Effect of myriocin on plasma sphingolipids in Ldlr-/- mice fed a cis-unsaturated high-fat diet

Male and female Ldlr-/- mice were fed a lard and olive oil high-fat diet for 16 weeks, with or without 2.2 mg/kg myriocin mixed into the food. Myriocin inhibits serine palmitoyltransferase, which condenses serine with palmitoyl-CoA in the first step of sphingolipid synthesis. When the enzyme uses alanine instead of serine, it produces 1-deoxysphingolipids.

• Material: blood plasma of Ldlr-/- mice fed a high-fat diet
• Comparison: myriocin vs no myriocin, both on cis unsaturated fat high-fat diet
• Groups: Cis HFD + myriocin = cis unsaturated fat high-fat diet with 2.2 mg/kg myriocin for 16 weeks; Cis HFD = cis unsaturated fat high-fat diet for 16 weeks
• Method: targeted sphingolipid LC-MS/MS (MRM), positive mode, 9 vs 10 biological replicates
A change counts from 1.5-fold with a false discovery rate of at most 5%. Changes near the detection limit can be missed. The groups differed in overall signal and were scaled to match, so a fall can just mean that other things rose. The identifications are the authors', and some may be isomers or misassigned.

Of 56 compounds tested, none was higher and 14 lower in “Cis HFD + myriocin” than in “Cis HFD”.

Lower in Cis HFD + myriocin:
compound,fold,consistent replicates,q
Cer 18:0;O2/24:0,5.7x,9/9,0.001
Cer 18:0;O2/23:0,5.4x,9/9,0.001
Cer 18:0;O2/22:0,3.7x,9/9,0.005
Cer 18:1;O2/25:0,3x,9/9,0.01
Cer 18:0;O/23:0,3x,9/9,0.008
Cer 18:1;O2/23:0,2.8x,9/9,0.008
Cer 18:1;O2/22:1,2.7x,9/9,0.01
Cer 18:0;O/24:0,2.5x,9/9,0.009
Cer 18:0;O2/22:1,2.3x,9/9,0.01
Cer 18:1;O2/22:0,2.3x,9/9,0.01
Cer 18:1;O2/16:1,2.1x,9/9,0.01
Cer 18:0;O2/24:1,2.1x,9/9,0.01
Cer 18:1;O2/24:1,2.1x,9/9,0.008
Cer 18:1;O2/24:0,1.9x,9/9,0.03

Every lowered species is a ceramide-type lipid, including dihydroceramides and 1-deoxydihydroceramides. Very-long-chain dihydroceramides such as Cer 18:0;O2/24:0 and 23:0 fall the most, consistent with blocking the de novo pathway, in which dihydroceramides are made before ceramides.